## USP31 – Ubiquitin carboxyl-terminal hydrolase 31, Homo sapiens

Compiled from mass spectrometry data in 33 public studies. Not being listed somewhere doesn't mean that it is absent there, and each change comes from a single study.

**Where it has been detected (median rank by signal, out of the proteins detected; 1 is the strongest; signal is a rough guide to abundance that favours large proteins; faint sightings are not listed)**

- white matter  #2600 of 6900 (1 study)
- prefrontal cortex  #3000 of 8500 (1 study)
- hepatocytes  #2200 of 4100 (1 study)
- skeletal muscle  #2700 of 5100 (1 study)
- iPSC-derived dopaminergic neurons  #3800 of 8800 (1 study)
- temporal cortex  #2600 of 4300 (1 study)
- substantia nigra  #3200 of 5200 (1 study)
- hippocampal graft (Homo sapiens with Mus musculus)  #4200 of 7600 (1 study)
- heart left ventricle  #3600 of 5500 (1 study)
- RCC4 cells  #4000 of 6300 (1 study)
- D283 Med cells  #5100 of 9600 (1 study)
- iPSC-derived microglia  #4500 of 6500 (1 study)
- induced neurons  #5000 of 8000 (2 studies, 4000 to 6100)
- iPSC-derived cardiomyocytes  #7300 of 11000 (1 study)
- SK-MEL-28 cells  #7400 of 11000 (1 study)

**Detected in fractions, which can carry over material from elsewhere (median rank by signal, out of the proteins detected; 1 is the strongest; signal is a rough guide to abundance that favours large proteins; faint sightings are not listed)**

- angular gyrus, sarkosyl-insoluble fraction  #2000 of 7500 (1 study)

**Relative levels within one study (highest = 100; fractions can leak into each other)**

- COG-LL-394h cells 100, CCRF-HSB-2 cells 93, RPMI-8402 cells 88, LC4-1 cells 81, down to BE-13 cells 20

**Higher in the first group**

- cortical organoids (IDMA medium) vs undifferentiated iPSCs — 10-week cortical organoids differentiated from human induced pluripotent stem cells vs human induced pluripotent stem cells (UCLiOO017-A-1 line) — quantified only in IDMA organoid (n=3)
- cortical organoids (BrainPhys medium) vs undifferentiated iPSCs — 10-week cortical organoids differentiated from human induced pluripotent stem cells vs human induced pluripotent stem cells (UCLiOO017-A-1 line) — quantified only in BrainPhys organoid (n=3)
- PHD2 and GSTP1 double knockout vs control — human HT29 colorectal cancer cells — 1.6-fold (n=3)
- Ngn2-induced neurons (18 days) vs hiPSCs — human hiPSC-derived Ngn2-induced neurons vs human hiPSCs — 16-fold (n=2)
- day 2 vs day 0 of neuronal differentiation — H9 human embryonic stem cells differentiating into induced neurons by NGN2 induction — 2.1-fold (n=2)
- day 4 vs day 0 of neuronal differentiation — H9 human embryonic stem cells differentiating into induced neurons by NGN2 induction — 2.3-fold (n=2)
- day 6 vs day 0 of neuronal differentiation — H9 human embryonic stem cells differentiating into induced neurons by NGN2 induction — 2.7-fold (n=2)
- day 8 vs day 0 of neuronal differentiation — H9 human embryonic stem cells differentiating into induced neurons by NGN2 induction — 2.3-fold (n=2); this study has 2 more such comparisons
- day 3 of neuronal differentiation vs undifferentiated iPSCs — human KOLF2.1J iPSCs differentiated into neurons in culture — 1.9-fold (n=5)
- day 7 of neuronal differentiation vs undifferentiated iPSCs — human KOLF2.1J iPSCs differentiated into neurons in culture — 2.5-fold (n=5)
- day 10 of neuronal differentiation vs undifferentiated iPSCs — human KOLF2.1J iPSCs differentiated into neurons in culture — 5.1-fold (n=5)
- day 14 of neuronal differentiation vs undifferentiated iPSCs — human KOLF2.1J iPSCs differentiated into neurons in culture — 6.7-fold (n=5); this study has 2 more such comparisons
- squamous cell carcinoma vs adenocarcinoma — early-stage non-small cell lung cancer tumours — 1.3-fold (n=32)
- day 90 vs day 60 — intact dorsal forebrain-enriched telencephalic organoids grown from human H9 embryonic stem cells — 1.5-fold (n=3)

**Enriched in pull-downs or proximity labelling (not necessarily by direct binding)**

- anti-IGF2BP3 pull-down vs control IgG, tunicamycin — anti-IGF2BP3 or control IgG immunoprecipitates from human HCT116 cells — quantified only in IGF2BP3 tunicamycin (n=3)
- EPHB6-BirA*-FLAG pull-down vs YFP-BirA*-FLAG control — streptavidin pull-downs from human Flp-In T-REx HEK293 cells expressing BirA* fusion proteins, treated with tetracycline and biotin — quantified only in EPHB6 bait (n=3)
- EPHA2-BirA*-FLAG BioID vs YFP-BirA*-FLAG control — streptavidin pull-downs from human HEK293 T-REx cells expressing BirA*-FLAG fusions, induced with tetracycline and treated with biotin — quantified only in EPHA2 BioID (n=3)
- PRICKLE2 miniTurboID vs miniTurboID alone — streptavidin pull-downs of biotinylated proteins from human HEK293 T-REx cells expressing miniTurboID-V5 — 3.9-fold (n=5)
- PRICKLE3 miniTurboID vs miniTurboID alone — streptavidin pull-downs of biotinylated proteins from human HEK293 T-REx cells expressing miniTurboID-V5 — 14-fold (n=5)
- HA-Ub-PA probe pull-down vs no-probe control — anti-HA pull-downs from human SH-SY5Y neuroblastoma cell lysates — quantified only in probe, DMSO (n=2)

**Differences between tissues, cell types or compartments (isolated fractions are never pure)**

- density fraction 7 (mitochondria-enriched EVs) vs fraction 4 (endo-lysosomal-enriched EVs) — extracellular vesicles isolated by density gradient from postmortem brain tissue of individuals with Alzheimer's disease — 2.1-fold lower (n=8)

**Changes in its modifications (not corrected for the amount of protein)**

- S1060 phosphorylation (Q70CQ4): 10% serum (10 min) vs untreated — human cardiac myocytes (HCM) in culture — 18-fold lower (n=4)
- S1060 phosphorylation (Q70CQ4): 10% serum (10 min) vs untreated — human HaCaT cells — 9.3-fold lower (n=4)
- S1060 phosphorylation (Q70CQ4): 10% serum (10 min) vs untreated — human ML-1 cells — 1.9-fold lower (n=4)
- S1111 phosphorylation (Q70CQ4): 10% serum (10 min) vs untreated — human HaCaT cells — 3.1-fold lower (n=4)
- S1206 phosphorylation (Q70CQ4): 14H SGK inhibitor vs DMSO, both with IGF1 — human HEK293 cells — 2.3-fold lower (n=3)
- S1206 phosphorylation (Q70CQ4): vvDD-IL2 vaccinia virus infection vs mock — human PANC-1 pancreatic carcinoma cells — 1.4-fold higher (n=4)
- S1323 phosphorylation (Q70CQ4): 10% serum (10 min) vs untreated — human DLD-1 cells — 4.4-fold lower (n=4)
- S887 phosphorylation (Q70CQ4): 10% serum (10 min) vs untreated — human HaCaT cells — 2.6-fold lower (n=4)
- S914 phosphorylation (Q70CQ4): 10% serum (10 min) vs untreated — human cardiac myocytes (HCM) in culture — 4.8-fold lower (n=4)
- S914 phosphorylation (Q70CQ4): 10% serum (10 min) vs untreated — human DLD-1 cells — 2.4-fold lower (n=4)
- S914 phosphorylation (Q70CQ4): 10% serum (10 min) vs untreated — human HaCaT cells — 2-fold lower (n=4)
- S914 phosphorylation (Q70CQ4): 10% serum (10 min) vs untreated — human ML-1 cells — 2.1-fold lower (n=4)